## Danio rerio lix1l (LIX1-like protein isoform X1)

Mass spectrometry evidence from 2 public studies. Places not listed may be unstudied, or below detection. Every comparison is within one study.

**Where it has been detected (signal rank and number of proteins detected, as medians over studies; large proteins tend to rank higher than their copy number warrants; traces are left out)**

PAC2 cells [#4000 of 6400 (1 study)]
embryo [#5100 of 7700 (1 study)]

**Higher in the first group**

zebrafish PAC2 embryonic cell line cultured cells | day 28 (late stationary phase) vs day 4 (early exponential phase) | 1.7-fold (n=3)